== Protein differences between human lung adenocarcinoma and lung squamous cell carcinoma in FFPE tissue ==

Archived formalin-fixed paraffin-embedded tumours from patients with the two main subtypes of non-small cell lung cancer were analysed by label-free mass spectrometry. Adenocarcinoma arises from glandular epithelium and typically expresses keratin 7 and napsin A. Squamous cell carcinoma resembles stratified epithelium and expresses keratins 5 and 6 and p63. Pathologists use these markers to tell the subtypes apart.

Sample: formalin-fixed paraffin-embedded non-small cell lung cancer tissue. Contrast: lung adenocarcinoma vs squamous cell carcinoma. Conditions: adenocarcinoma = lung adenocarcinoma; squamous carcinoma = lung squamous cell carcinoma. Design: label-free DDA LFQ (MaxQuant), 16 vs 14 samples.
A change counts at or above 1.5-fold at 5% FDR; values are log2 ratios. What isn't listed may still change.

Of 3628 proteins compared, 39 were higher and 44 lower in “adenocarcinoma” than in “squamous carcinoma”.

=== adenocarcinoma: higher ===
symbol	protein	log2_ratio	consistent_replicates
CLIC6	Chloride intracellular channel protein 6	+2.8	12/14
CEACAM6	Cell adhesion molecule CEACAM6	+2.6	16/16
NQO1	NAD(P)H dehydrogenase [quinone] 1	+2.2	14/16
KRT7	Keratin, type II cytoskeletal 7	+2.1	16/16
KRT18	Keratin, type I cytoskeletal 18	+1.9	16/16
CPD	Carboxypeptidase D	+1.9	14/14
AGR2	Anterior gradient protein 2 homolog	+1.7	15/16
PLS1	Plastin-1	+1.7	15/16
ACSL5	Long-chain-fatty-acid--CoA ligase 5	+1.6	15/16
GOLM1	Golgi membrane protein 1	+1.5	15/16
KRT8	Keratin, type II cytoskeletal 8	+1.4	14/16
DDAH1	N(G),N(G)-dimethylarginine dimethylaminohydrolase 1	+1.4	15/16
GPD1L	Glycerol-3-phosphate dehydrogenase 1-like protein	+1.3	14/16
OCIAD2	OCIA domain-containing protein 2	+1.3	15/16
LGALS3BP	Galectin-3-binding protein	+1.2	15/16
MGST1	Microsomal glutathione S-transferase 1	+1.2	14/16
MX2	Interferon-induced GTP-binding protein Mx2	+1.1	11/12
RAB25	Ras-related protein Rab-25	+1.1	14/16
RBM47	RNA-binding protein 47	+1.1	16/16
QSOX1	Sulfhydryl oxidase 1	+1.1	15/16
KIF13B	Kinesin-like protein KIF13B	+1.0	16/16
PYCR2	Pyrroline-5-carboxylate reductase 2	+1.0	13/15
MYO6	Unconventional myosin-VI	+1.0	16/16
LRBA	Lipopolysaccharide-responsive and beige-like anchor protein	+1.0	15/16
CIB1	Calcium and integrin-binding protein 1	+0.9	14/14
GGCT	Gamma-glutamylcyclotransferase	+0.9	14/16
PHYHD1	Phytanoyl-CoA dioxygenase domain-containing protein 1	+0.9	13/15
RDH14	Retinol dehydrogenase 14	+0.8	14/15
SHTN1	Shootin-1	+0.8	15/16
GALE	UDP-glucose 4-epimerase	+0.8	15/16
ERGIC1	Endoplasmic reticulum-Golgi intermediate compartment protein 1	+0.8	15/16
MMUT	Methylmalonyl-CoA mutase, mitochondrial	+0.8	14/16
MCU	Calcium uniporter protein, mitochondrial	+0.8	14/16
LACTB2	Endoribonuclease LACTB2	+0.7	15/16
ACSF2	Medium-chain acyl-CoA ligase ACSF2, mitochondrial	+0.7	15/16
ATP1B1	Sodium/potassium-transporting ATPase subunit beta-1	+0.7	15/16
BPNT1	3'(2'),5'-bisphosphate nucleotidase 1	+0.7	15/16
AHCYL1	S-adenosylhomocysteine hydrolase-like protein 1	+0.6	16/16
HIBADH	3-hydroxyisobutyrate dehydrogenase, mitochondrial	+0.6	16/16

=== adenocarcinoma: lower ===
gene	protein	log2_ratio	consistent_replicates
KRT6A	Keratin, type II cytoskeletal 6A	-7.4	15/15
KRT16	Keratin, type I cytoskeletal 16	-6.2	15/15
KRT5	Keratin, type II cytoskeletal 5	-5.7	16/16
LGALS7	Galectin-7	-4.4	8/8
KRT15	Keratin 15	-4.0	15/16
PKP1	Plakophilin-1	-3.8	10/10
LAMC2	Laminin subunit gamma-2	-2.5	16/16
ITGB4	Integrin beta-4	-2.4	13/13
TRIM29	Tripartite motif-containing protein 29	-2.4	9/9
ITGA6	Integrin alpha-6	-2.1	15/15
SERPINB5	Serpin B5	-2.0	9/9
KRT17	Keratin, type I cytoskeletal 17	-2.0	15/16
KRT14	Keratin, type I cytoskeletal 14	-1.9	16/16
IRF6	Interferon regulatory factor 6	-1.8	7/7
LAMB3	Laminin subunit beta-3	-1.7	14/16
PXDN	Peroxidasin homolog	-1.7	15/16
CSTA	Cystatin-A	-1.6	16/16
TNC	Tenascin	-1.6	15/16
SLC2A1	Solute carrier family 2, facilitated glucose transporter member 1	-1.6	15/16
FSCN1	Fascin	-1.5	15/16
AASS	Alpha-aminoadipic semialdehyde synthase, mitochondrial	-1.3	10/10
SFN	14-3-3 protein sigma	-1.3	15/16
FABP5	Fatty acid-binding protein 5	-1.3	14/16
JUP	Junction plakoglobin	-1.2	16/16
RBP1	Retinol-binding protein 1	-1.1	15/15
KRT13	Keratin, type I cytoskeletal 13	-1.0	15/16
CRTAP	Cartilage-associated protein	-0.9	12/12
SLC3A2	Amino acid transporter heavy chain SLC3A2	-0.9	15/16
PCYT1A	Choline-phosphate cytidylyltransferase A	-0.8	15/15
ADA	Adenosine deaminase	-0.8	15/15
YBX3	Y-box-binding protein 3	-0.8	14/16
SH3BP1	SH3 domain-binding protein 1	-0.8	15/16
COLGALT1	Procollagen galactosyltransferase 1	-0.7	15/16
CKAP4	Cytoskeleton-associated protein 4	-0.7	15/16
LAD1	Ladinin-1	-0.7	14/14
TNKS1BP1	182 kDa tankyrase-1-binding protein	-0.7	16/16
CD44	CD44 antigen	-0.7	15/16
DSC2	Desmocollin-2	-0.6	13/13
BID	BH3-interacting domain death agonist	-0.6	15/16
SAMD9	Sterile alpha motif domain-containing protein 9	-0.6	10/10
PTGFRN	Prostaglandin F2 receptor negative regulator	-0.6	12/13
PREP	Prolyl endopeptidase	-0.6	16/16
GNB4	Guanine nucleotide-binding protein subunit beta-4	-0.6	14/15
IFI16	Gamma-interferon-inducible protein 16	-0.6	15/16

Squamous-type proteins are far lower in adenocarcinoma: KRT6A, KRT5, KRT16, KRT15, galectin-7 and plakophilin-1, along with basement-membrane adhesion components such as integrin beta-4, integrin alpha-6 and laminins. Glandular and secretory proteins are higher, including KRT7, CEACAM6, AGR2 and RAB25, and so is the detoxifying enzyme NQO1. The sections are whole tumour tissue, so some differences may reflect stroma and immune content as well as the tumour cells.